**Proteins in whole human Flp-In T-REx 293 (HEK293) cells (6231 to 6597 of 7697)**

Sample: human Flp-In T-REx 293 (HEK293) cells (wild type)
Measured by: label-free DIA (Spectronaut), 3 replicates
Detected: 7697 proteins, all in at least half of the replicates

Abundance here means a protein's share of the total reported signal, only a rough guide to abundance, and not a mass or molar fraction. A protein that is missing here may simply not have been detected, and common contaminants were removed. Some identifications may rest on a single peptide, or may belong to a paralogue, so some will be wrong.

BOD1, Biorientation of chromosomes in cell division protein 1: 7.5 ppm
MFF, Mitochondrial fission factor: 7.5 ppm
CPNE2, Copine-2: 7.4 ppm
TIMMDC1, Complex I assembly factor TIMMDC1, mitochondrial: 7.4 ppm
MBTPS2, Membrane-bound transcription factor site-2 protease: 7.4 ppm
STX2, Syntaxin-2: 7.4 ppm
NFIC, Nuclear factor 1 C-type: 7.4 ppm
RNF169, E3 ubiquitin-protein ligase RNF169: 7.4 ppm
TNRC18, Trinucleotide repeat-containing gene 18 protein: 7.4 ppm
ATP8A1, Phospholipid-transporting ATPase IA: 7.4 ppm
RNF121, E3 ubiquitin ligase RNF121: 7.4 ppm
MRTFA, Myocardin-related transcription factor A: 7.4 ppm
TIMP3, Metalloproteinase inhibitor 3: 7.4 ppm
NECTIN1, Nectin-1: 7.4 ppm
AGA, N(4)-(beta-N-acetylglucosaminyl)-L-asparaginase: 7.4 ppm
FGFR1OP2, FGFR1 oncogene partner 2: 7.4 ppm
ANKRD26, Ankyrin repeat domain-containing protein 26: 7.4 ppm
NOTCH1, Neurogenic locus notch homolog protein 1: 7.4 ppm
TCTN1, Tectonic-1: 7.4 ppm
ADCK1, AarF domain-containing protein kinase 1: 7.4 ppm
RAB11FIP5, Rab11 family-interacting protein 5: 7.4 ppm
PTEN, Phosphatidylinositol 3,4,5-trisphosphate 3-phosphatase and dual-specificity protein phosphatase PTEN: 7.4 ppm
TACC2, Transforming acidic coiled-coil-containing protein 2: 7.4 ppm
SIAE, Sialate O-acetylesterase: 7.4 ppm
PLPP6, Polyisoprenoid diphosphate/phosphate phosphohydrolase PLPP6: 7.4 ppm
ATF7, Cyclic AMP-dependent transcription factor ATF-7: 7.4 ppm
UQCRH, Cytochrome b-c1 complex subunit 6, mitochondrial: 7.4 ppm
SLC20A2, Sodium-dependent phosphate transporter 2: 7.4 ppm
INTS12, Integrator complex subunit 12: 7.4 ppm
DNAJC12, DnaJ homolog subfamily C member 12: 7.3 ppm
SLC25A30, Kidney mitochondrial carrier protein 1: 7.3 ppm
ZNF668, Zinc finger protein 668: 7.3 ppm
KLF12, Krueppel-like factor 12: 7.3 ppm
LRP2, Low-density lipoprotein receptor-related protein 2: 7.3 ppm
RBIS, Ribosomal biogenesis factor: 7.3 ppm
MKNK1, MAP kinase-interacting serine/threonine-protein kinase 1: 7.3 ppm
ULBP2, UL16-binding protein 2: 7.3 ppm
LYSMD1, LysM and putative peptidoglycan-binding domain-containing protein 1: 7.3 ppm
DCAF5, DDB1- and CUL4-associated factor 5: 7.3 ppm
USF2, Upstream stimulatory factor 2: 7.3 ppm
KIF18A, Kinesin-like protein KIF18A: 7.3 ppm
UXS1, UDP-glucuronic acid decarboxylase 1: 7.3 ppm
PPP1R12C, Protein phosphatase 1 regulatory subunit 12C: 7.3 ppm
TASOR2, Protein TASOR 2: 7.3 ppm
SLC44A2, Choline transporter-like protein 2: 7.3 ppm
MFSD12, Major facilitator superfamily domain-containing protein 12: 7.3 ppm
PCCA, Propionyl-CoA carboxylase alpha chain, mitochondrial: 7.3 ppm
ETV3, ETS translocation variant 3: 7.3 ppm
SLC25A40, Mitochondrial glutathione transporter SLC25A40: 7.3 ppm
LRR1, Leucine-rich repeat protein 1: 7.3 ppm
NHSL3, NHS-like protein 3: 7.3 ppm
TICRR, Treslin: 7.3 ppm
CHSY1, Chondroitin sulfate synthase 1: 7.3 ppm
EPB41L5, Band 4.1-like protein 5: 7.3 ppm
SAP30L, Histone deacetylase complex subunit SAP30L: 7.3 ppm
CCDC50, Coiled-coil domain-containing protein 50: 7.2 ppm
SPHK2, Sphingosine kinase 2: 7.2 ppm
MLLT11, Protein AF1q: 7.2 ppm
PTAR1, Protein prenyltransferase alpha subunit repeat-containing protein 1: 7.2 ppm
ATXN7L3, Ataxin-7-like protein 3: 7.2 ppm
SLC35B3, Adenosine 3'-phospho 5'-phosphosulfate transporter 2: 7.2 ppm
FBRSL1, Fibrosin-1-like protein: 7.2 ppm
MFSD5, Molybdate-anion transporter: 7.2 ppm
SARAF, Store-operated calcium entry-associated regulatory factor: 7.2 ppm
ARNT, Aryl hydrocarbon receptor nuclear translocator: 7.2 ppm
REEP6, Receptor expression-enhancing protein 6: 7.2 ppm
DLG5, Disks large homolog 5: 7.2 ppm
C9orf85, Uncharacterized protein C9orf85: 7.2 ppm
INPP5A, Inositol polyphosphate-5-phosphatase A: 7.2 ppm
TBC1D22A, TBC1 domain family member 22A: 7.2 ppm
GLI3, Transcriptional activator GLI3: 7.2 ppm
SLC35F2, Solute carrier family 35 member F2: 7.2 ppm
ABL2, Tyrosine-protein kinase ABL2: 7.2 ppm
PPP1R9A, Neurabin-1: 7.2 ppm
GALNT1, Polypeptide N-acetylgalactosaminyltransferase 1: 7.2 ppm
RAB39B, Ras-related protein Rab-39B: 7.2 ppm
DMAC2, Distal membrane-arm assembly complex protein 2: 7.1 ppm
DOLK, Dolichol kinase: 7.1 ppm
TMEM63B, Mechanosensitive cation channel TMEM63B: 7.1 ppm
SF3A2, Splicing factor 3A subunit 2: 7.1 ppm
ADIPOR1, Adiponectin receptor protein 1: 7.1 ppm
PI4K2B, Phosphatidylinositol 4-kinase type 2-beta: 7.1 ppm
ABLIM1, Actin-binding LIM protein 1: 7.1 ppm
SIPA1, Signal-induced proliferation-associated protein 1: 7.1 ppm
KIAA1671, Uncharacterized protein KIAA1671: 7.1 ppm
CDK13, Cyclin-dependent kinase 13: 7.1 ppm
TBC1D1, TBC1 domain family member 1: 7.1 ppm
CECR2, Chromatin remodeling regulator CECR2: 7.1 ppm
APOOL, MICOS complex subunit MIC27: 7.1 ppm
ZKSCAN8, Zinc finger protein with KRAB and SCAN domains 8: 7.1 ppm
GOLIM4, Golgi integral membrane protein 4: 7.1 ppm
ARL6IP6, ADP-ribosylation factor-like protein 6-interacting protein 6: 7.1 ppm
PLCB1, 1-phosphatidylinositol 4,5-bisphosphate phosphodiesterase beta-1: 7.1 ppm
MSL1, Male-specific lethal 1 homolog: 7.1 ppm
TUT1, Speckle targeted PIP5K1A-regulated poly(A) polymerase: 7.1 ppm
MCOLN2, Mucolipin-2: 7 ppm
TAF4B, Transcription initiation factor TFIID subunit 4B: 7 ppm
ARHGEF11, Rho guanine nucleotide exchange factor 11: 7 ppm
FAM114A1, Protein NOXP20: 7 ppm
PRR12, Proline-rich protein 12: 7 ppm
SNRK, SNF-related serine/threonine-protein kinase: 7 ppm
EXTL3, Exostosin-like 3: 7 ppm
GLCCI1, Glucocorticoid-induced transcript 1 protein: 7 ppm
TRMT10A, tRNA methyltransferase 10 homolog A: 7 ppm
NPRL3, GATOR1 complex protein NPRL3: 7 ppm
HACE1, E3 ubiquitin-protein ligase HACE1: 7 ppm
TAB2, TGF-beta-activated kinase 1 and MAP3K7-binding protein 2: 7 ppm
APOBEC3B, DNA dC->dU-editing enzyme APOBEC-3B: 7 ppm
EFNB1, Ephrin-B1: 7 ppm
TENT2, Poly(A) RNA polymerase GLD2: 7 ppm
GOSR2, Golgi SNAP receptor complex member 2: 7 ppm
CAV2, Caveolin-2: 7 ppm
SLC4A4, Electrogenic sodium bicarbonate cotransporter 1: 7 ppm
FAM107B, Protein FAM107B: 7 ppm
RAD54L, DNA repair and recombination protein RAD54-like: 7 ppm
ZNF773, Zinc finger protein 773: 7 ppm
INO80C, INO80 complex subunit C: 7 ppm
BBS7, BBSome complex member BBS7: 7 ppm
CASKIN2, Caskin-2: 7 ppm
COQ10B, Coenzyme Q-binding protein COQ10 homolog B, mitochondrial: 7 ppm
GPR155, Lysosomal cholesterol signaling protein: 6.9 ppm
CLYBL, Citramalyl-CoA lyase, mitochondrial: 6.9 ppm
DAG1, Dystroglycan 1: 6.9 ppm
PPP1R21, Protein phosphatase 1 regulatory subunit 21: 6.9 ppm
DPH6, Diphthine--ammonia ligase: 6.9 ppm
RXRA, Retinoic acid receptor RXR-alpha: 6.9 ppm
ZFYVE9, Zinc finger FYVE domain-containing protein 9: 6.9 ppm
TULP3, Tubby-related protein 3: 6.9 ppm
TUBE1, Tubulin epsilon chain: 6.9 ppm
KIAA0930, Uncharacterized protein KIAA0930: 6.9 ppm
PSTPIP2, Proline-serine-threonine phosphatase-interacting protein 2: 6.9 ppm
DYNLT2B, Dynein light chain Tctex-type protein 2B: 6.9 ppm
POMK, Protein O-mannose kinase: 6.9 ppm
HMGCR, 3-hydroxy-3-methylglutaryl-coenzyme A reductase: 6.9 ppm
INPP1, Inositol polyphosphate 1-phosphatase: 6.9 ppm
TYW1, S-adenosyl-L-methionine-dependent tRNA 4-demethylwyosine synthase TYW1: 6.9 ppm
TP73, Tumor protein p73: 6.9 ppm
DNTTIP1, Deoxynucleotidyltransferase terminal-interacting protein 1: 6.9 ppm
CACTIN, Splicing factor Cactin: 6.9 ppm
ULK1, Serine/threonine-protein kinase ULK1: 6.9 ppm
EVI5, Ecotropic viral integration site 5 protein homolog: 6.9 ppm
FBLIM1, Filamin-binding LIM protein 1: 6.9 ppm
RASSF2, Ras association domain-containing protein 2: 6.9 ppm
PJA2, E3 ubiquitin-protein ligase Praja-2: 6.9 ppm
MAD2L2, Mitotic spindle assembly checkpoint protein MAD2B: 6.9 ppm
FKBPL, FK506-binding protein-like: 6.9 ppm
PSMC3IP, Homologous-pairing protein 2 homolog: 6.9 ppm
ANKH, Mineralization regulator ANKH: 6.9 ppm
ZHX1, Zinc fingers and homeoboxes protein 1: 6.9 ppm
STRADA, STE20-related kinase adapter protein alpha: 6.8 ppm
ROBO1, Roundabout homolog 1: 6.8 ppm
NEK6, Serine/threonine-protein kinase Nek6: 6.8 ppm
DLGAP4, Disks large-associated protein 4: 6.8 ppm
OARD1, ADP-ribose glycohydrolase OARD1: 6.8 ppm
TMEM135, Transmembrane protein 135: 6.8 ppm
TSC22D1, TSC22 domain family protein 1: 6.8 ppm
TUSC3, Dolichyl-diphosphooligosaccharide--protein glycosyltransferase subunit TUSC3: 6.8 ppm
TMEM35B, Transmembrane protein 35B: 6.8 ppm
MRGBP, MRG/MORF4L-binding protein: 6.8 ppm
CTTNBP2NL, CTTNBP2 N-terminal-like protein: 6.8 ppm
HDDC3, Guanosine-3',5'-bis(diphosphate) 3'-pyrophosphohydrolase MESH1: 6.8 ppm
HECA, Headcase protein homolog: 6.8 ppm
NRCAM, Neuronal cell adhesion molecule: 6.8 ppm
RASA3, Ras GTPase-activating protein 3: 6.8 ppm
SENP1, Sentrin-specific protease 1: 6.8 ppm
CDS1, Phosphatidate cytidylyltransferase 1: 6.8 ppm
JMJD8, JmjC domain-containing protein 8: 6.8 ppm
SIPA1L3, Signal-induced proliferation-associated 1-like protein 3: 6.8 ppm
NFKB2, Nuclear factor NF-kappa-B p100 subunit: 6.8 ppm
PEX19, Peroxisomal biogenesis factor 19: 6.8 ppm
BIN3, Bridging integrator 3: 6.8 ppm
GALT, Galactose-1-phosphate uridylyltransferase: 6.7 ppm
N4BP1, NEDD4-binding protein 1: 6.7 ppm
KHK, Ketohexokinase: 6.7 ppm
FOXJ3, Forkhead box protein J3: 6.7 ppm
TSPAN15, Tetraspanin-15: 6.7 ppm
CAMSAP2, Calmodulin-regulated spectrin-associated protein 2: 6.7 ppm
BRD9, Bromodomain-containing protein 9: 6.7 ppm
ATXN3, Ataxin-3: 6.7 ppm
EXTL2, Exostosin-like 2: 6.7 ppm
RIPK2, Receptor-interacting serine/threonine-protein kinase 2: 6.7 ppm
RLIM, E3 ubiquitin-protein ligase RLIM: 6.7 ppm
TTC8, Tetratricopeptide repeat protein 8: 6.7 ppm
RPGR, X-linked retinitis pigmentosa GTPase regulator: 6.7 ppm
DVL1, Segment polarity protein dishevelled homolog DVL-1: 6.7 ppm
ARHGAP21, Rho GTPase-activating protein 21: 6.7 ppm
KLHL7, Kelch-like protein 7: 6.7 ppm
ZFYVE27, Protrudin: 6.7 ppm
TRPS1, Zinc finger transcription factor Trps1: 6.7 ppm
TUBD1, Tubulin delta chain: 6.7 ppm
PTTG1, Securin: 6.7 ppm
LMBRD1, Lysosomal cobalamin transport escort protein LMBD1: 6.7 ppm
ZNHIT1, Zinc finger HIT domain-containing protein 1: 6.7 ppm
RAP2A, Ras-related protein Rap-2a: 6.6 ppm
NDUFAB1, Acyl carrier protein, mitochondrial: 6.6 ppm
RFXAP, Regulatory factor X-associated protein: 6.6 ppm
CYB561A3, Lysosomal membrane ascorbate-dependent ferrireductase CYB561A3: 6.6 ppm
CAMSAP1, Calmodulin-regulated spectrin-associated protein 1: 6.6 ppm
FAM135A, Protein FAM135A: 6.6 ppm
PTCD2, Pentatricopeptide repeat-containing protein 2, mitochondrial: 6.6 ppm
KIF13A, Kinesin-like protein KIF13A: 6.6 ppm
OPTN, Optineurin: 6.6 ppm
COX17, Cytochrome c oxidase copper chaperone: 6.6 ppm
NRXN3, Neurexin-3-beta: 6.6 ppm
LSM10, U7 snRNA-associated Sm-like protein LSm10: 6.6 ppm
SIPA1L2, Signal-induced proliferation-associated 1-like protein 2: 6.6 ppm
OCC1, Overexpressed in colon carcinoma 1 protein: 6.6 ppm
RFESD, Rieske domain-containing protein: 6.6 ppm
ELF2, ETS-related transcription factor Elf-2: 6.6 ppm
MECOM, Histone-lysine N-methyltransferase MECOM: 6.6 ppm
OFD1, Centriole and centriolar satellite protein OFD1: 6.6 ppm
KIRREL1, Kin of IRRE-like protein 1: 6.6 ppm
MAN2B2, Epididymis-specific alpha-mannosidase: 6.6 ppm
EEPD1, Endonuclease/exonuclease/phosphatase family domain-containing protein 1: 6.6 ppm
BTD, Biotinidase: 6.6 ppm
BMPR1A, Bone morphogenetic protein receptor type-1A: 6.6 ppm
PARP16, Protein mono-ADP-ribosyltransferase PARP16: 6.6 ppm
ANGEL2, Protein angel homolog 2: 6.6 ppm
ADAP1, Arf-GAP with dual PH domain-containing protein 1: 6.6 ppm
E2F6, Transcription factor E2F6: 6.6 ppm
BLOC1S6, Biogenesis of lysosome-related organelles complex 1 subunit 6: 6.6 ppm
MLXIP, MLX-interacting protein: 6.5 ppm
EDARADD, Ectodysplasin-A receptor-associated adapter protein: 6.5 ppm
ABHD11, sn-1-specific diacylglycerol lipase ABHD11: 6.5 ppm
UIMC1, BRCA1-A complex subunit RAP80: 6.5 ppm
SNRNP48, U11/U12 small nuclear ribonucleoprotein 48 kDa protein: 6.5 ppm
TAF9, Transcription initiation factor TFIID subunit 9: 6.5 ppm
SYNE3, Nesprin-3: 6.5 ppm
EIF1B, Eukaryotic translation initiation factor 1b: 6.5 ppm
FAM117B, Protein FAM117B: 6.5 ppm
CRADD, Death domain-containing protein CRADD: 6.5 ppm
CLN8, Protein CLN8: 6.5 ppm
SLC25A38, Mitochondrial glycine transporter: 6.5 ppm
ERBB2, Receptor tyrosine-protein kinase erbB-2: 6.5 ppm
LRIF1, Ligand-dependent nuclear receptor-interacting factor 1: 6.5 ppm
SETX, Probable helicase senataxin: 6.5 ppm
HIC2, Hypermethylated in cancer 2 protein: 6.5 ppm
ITPKC, Inositol-trisphosphate 3-kinase C: 6.5 ppm
MT-CO3, Cytochrome c oxidase subunit 3: 6.5 ppm
MTX2, Metaxin-2: 6.5 ppm
USP6NL, USP6 N-terminal-like protein: 6.5 ppm
SLC18B1, MFS-type transporter SLC18B1: 6.5 ppm
ACSS3, Acyl-CoA synthetase short-chain family member 3, mitochondrial: 6.5 ppm
RCAN1, Calcipressin-1: 6.5 ppm
MSRB2, Methionine-R-sulfoxide reductase B2, mitochondrial: 6.5 ppm
TMEM102, Transmembrane protein 102: 6.5 ppm
UNC93B1, Protein unc-93 homolog B1: 6.4 ppm
PRAME, Melanoma antigen preferentially expressed in tumors: 6.4 ppm
BSDC1, BSD domain-containing protein 1: 6.4 ppm
PHPT1, 14 kDa phosphohistidine phosphatase: 6.4 ppm
APPL2, DCC-interacting protein 13-beta: 6.4 ppm
SEMA4G, Semaphorin-4G: 6.4 ppm
GJC1, Gap junction gamma-1 protein: 6.4 ppm
FERRY3, Ferry endosomal RAB5 effector complex subunit 3: 6.4 ppm
MRPL42, Large ribosomal subunit protein mL42: 6.4 ppm
CYHR1, Cysteine and histidine-rich protein 1: 6.4 ppm
CNNM4, Metal transporter CNNM4: 6.4 ppm
REEP1, Receptor expression-enhancing protein 1: 6.4 ppm
TMEM131L, Transmembrane protein 131-like: 6.4 ppm
MINK1, Misshapen-like kinase 1: 6.4 ppm
DLC1, Rho GTPase-activating protein 7: 6.4 ppm
SLC43A2, Large neutral amino acids transporter small subunit 4: 6.4 ppm
CHFR, E3 ubiquitin-protein ligase CHFR: 6.4 ppm
MAF1, Repressor of RNA polymerase III transcription MAF1 homolog: 6.4 ppm
EXOC6B, Exocyst complex component 6B: 6.4 ppm
POGK, Pogo transposable element with KRAB domain: 6.4 ppm
IGSF8, Immunoglobulin superfamily member 8: 6.4 ppm
BBX, HMG box transcription factor BBX: 6.4 ppm
SIK3, Serine/threonine-protein kinase SIK3: 6.4 ppm
CCM2, Cerebral cavernous malformations 2 protein: 6.4 ppm
MED11, Mediator of RNA polymerase II transcription subunit 11: 6.4 ppm
TTC33, Tetratricopeptide repeat protein 33: 6.4 ppm
SPRTN, DNA-dependent metalloprotease SPRTN: 6.4 ppm
ENOSF1, Mitochondrial enolase superfamily member 1: 6.4 ppm
ADARB1, Double-stranded RNA-specific editase 1: 6.3 ppm
ORMDL3, ORM1-like protein 3: 6.3 ppm
NEK1, Serine/threonine-protein kinase Nek1: 6.3 ppm
SLC38A7, Sodium-coupled neutral amino acid transporter 7: 6.3 ppm
RBM18, Probable RNA-binding protein 18: 6.3 ppm
LIMCH1, LIM and calponin homology domains-containing protein 1: 6.3 ppm
MBNL3, Muscleblind-like protein 3: 6.3 ppm
FAM76B, Protein FAM76B: 6.3 ppm
PIGH, Phosphatidylinositol N-acetylglucosaminyltransferase subunit H: 6.3 ppm
TECPR2, Tectonin beta-propeller repeat-containing protein 2: 6.3 ppm
NDUFA3, NADH dehydrogenase [ubiquinone] 1 alpha subcomplex subunit 3: 6.3 ppm
CRELD1, Protein disulfide isomerase CRELD1: 6.3 ppm
TCEAL6/TCEAL3, Transcription elongation factor A protein-like 6: 6.3 ppm
PTPMT1, Phosphatidylglycerophosphatase and protein-tyrosine phosphatase 1: 6.3 ppm
SYDE1, Rho GTPase-activating protein SYDE1: 6.3 ppm
KDM8, Bifunctional peptidase and arginyl-hydroxylase JMJD5: 6.3 ppm
TIMM10, Mitochondrial import inner membrane translocase subunit Tim10: 6.3 ppm
CLUAP1, Clusterin-associated protein 1: 6.3 ppm
NDEL1, Nuclear distribution protein nudE-like 1: 6.3 ppm
APOL2, Apolipoprotein L2: 6.3 ppm
KLHL26, Kelch-like protein 26: 6.3 ppm
TAF1C, TATA box-binding protein-associated factor RNA polymerase I subunit C: 6.3 ppm
ZNF536, Zinc finger protein 536: 6.3 ppm
ZFYVE19, Abscission/NoCut checkpoint regulator: 6.3 ppm
SLC9A1, Sodium/hydrogen exchanger 1: 6.3 ppm
SPINDOC, Spindlin interactor and repressor of chromatin-binding protein: 6.3 ppm
BBS4, BBSome complex member BBS4: 6.3 ppm
SNRNP25, U11/U12 small nuclear ribonucleoprotein 25 kDa protein: 6.2 ppm
S100A9, Protein S100-A9: 6.2 ppm
CDT1, DNA replication factor Cdt1: 6.2 ppm
EPC1, Enhancer of polycomb homolog 1: 6.2 ppm
BTBD10, BTB/POZ domain-containing protein 10: 6.2 ppm
SLC19A2, Thiamine transporter 1: 6.2 ppm
MYBL2, Myb-related protein B: 6.2 ppm
TRMT61B, tRNA (adenine(58)-N(1))-methyltransferase, mitochondrial: 6.2 ppm
SLC1A1, Excitatory amino acid transporter 3: 6.2 ppm
CD58, Lymphocyte function-associated antigen 3: 6.2 ppm
MAD2L1BP, MAD2L1-binding protein: 6.2 ppm
RAB28, Ras-related protein Rab-28: 6.2 ppm
SULF2, Extracellular sulfatase Sulf-2: 6.2 ppm
ZNF503, Zinc finger protein 503: 6.2 ppm
RBM20, RNA-binding protein 20: 6.2 ppm
EEF1AKMT2, EEF1A lysine methyltransferase 2: 6.2 ppm
LIN54, Protein lin-54 homolog: 6.2 ppm
CCDC82, Coiled-coil domain-containing protein 82: 6.2 ppm
BLOC1S5, Biogenesis of lysosome-related organelles complex 1 subunit 5: 6.2 ppm
BCORL1, BCL-6 corepressor-like protein 1: 6.2 ppm
TRUB2, Pseudouridylate synthase TRUB2, mitochondrial: 6.2 ppm
OGFOD3, 2-oxoglutarate and iron-dependent oxygenase domain-containing protein 3: 6.2 ppm
UBR3, E3 ubiquitin-protein ligase UBR3: 6.2 ppm
YEATS2, YEATS domain-containing protein 2: 6.2 ppm
UBE3D, E3 ubiquitin-protein ligase E3D: 6.2 ppm
ZHX2, Zinc fingers and homeoboxes protein 2: 6.2 ppm
DNAJC5, DnaJ homolog subfamily C member 5: 6.2 ppm
VMA12, Vacuolar ATPase assembly protein VMA12: 6.2 ppm
C4A/C4B, Complement C4-A: 6.2 ppm
FBXO4, F-box only protein 4: 6.1 ppm
MAP2, Microtubule-associated protein 2: 6.1 ppm
CDC26, Anaphase-promoting complex subunit CDC26: 6.1 ppm
TNS3, Tensin-3: 6.1 ppm
TBC1D25, TBC1 domain family member 25: 6.1 ppm
ITPKA, Inositol-trisphosphate 3-kinase A: 6.1 ppm
HACD1, Very-long-chain (3R)-3-hydroxyacyl-CoA dehydratase 1: 6.1 ppm
ZDHHC6, Palmitoyltransferase ZDHHC6: 6.1 ppm
MICAL1, [F-actin]-monooxygenase MICAL1: 6.1 ppm
NEBL, Nebulette: 6.1 ppm
SLC25A46, Mitochondrial outer membrane protein SLC25A46: 6.1 ppm
CEP250, Centrosome-associated protein CEP250: 6.1 ppm
SLC25A28, Mitoferrin-2: 6.1 ppm
NFRKB, Nuclear factor related to kappa-B-binding protein: 6.1 ppm
SLC35C2, Solute carrier family 35 member C2: 6.1 ppm
MIA2, Melanoma inhibitory activity protein 2: 6.1 ppm
RPUSD4, Pseudouridylate synthase RPUSD4, mitochondrial: 6.1 ppm
FUT8, Alpha-(1,6)-fucosyltransferase: 6.1 ppm
PODXL2, Podocalyxin-like protein 2: 6.1 ppm
TAF1A, TATA box-binding protein-associated factor RNA polymerase I subunit A: 6.1 ppm
LPIN2, Phosphatidate phosphatase LPIN2: 6.1 ppm
AKIRIN2, Akirin-2: 6.1 ppm
BCDIN3D, RNA 5'-monophosphate methyltransferase: 6.1 ppm
ITFG1, T-cell immunomodulatory protein: 6.1 ppm
KANSL3, KAT8 regulatory NSL complex subunit 3: 6.1 ppm
RTN4IP1, NAD(P)H oxidoreductase RTN4IP1, mitochondrial: 6.1 ppm
FLCN, Folliculin: 6 ppm
RABEP2, Rab GTPase-binding effector protein 2: 6 ppm
TFAP4, Transcription factor AP-4: 6 ppm
COQ8B, Atypical kinase COQ8B, mitochondrial: 6 ppm
RBL1, Retinoblastoma-like protein 1: 6 ppm
NRSN2, Neurensin-2: 6 ppm
ARMCX2, Armadillo repeat-containing X-linked protein 2: 6 ppm
PRR14L, Protein PRR14L: 6 ppm
RANBP17, Ran-binding protein 17: 6 ppm
FAM204A, Protein FAM204A: 6 ppm
NDFIP1, NEDD4 family-interacting protein 1: 6 ppm